**rseB – Anti-sigma factor, negative regulator of sigma24 activity, Cupriavidus metallidurans**

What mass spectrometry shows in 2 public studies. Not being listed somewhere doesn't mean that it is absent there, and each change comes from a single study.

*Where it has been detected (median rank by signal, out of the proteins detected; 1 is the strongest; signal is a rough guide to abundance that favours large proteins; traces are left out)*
* cultured cells  rank 570 of 1900 (2 studies, 380 to 770)

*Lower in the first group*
* Cupriavidus metallidurans CH34 cells in mineral water; copper (24 h) vs untreated: 3-fold (n=3)
* Cupriavidus metallidurans CH34 cells in mineral water; copper ions (2 days) vs untreated: 2.8-fold (n=3)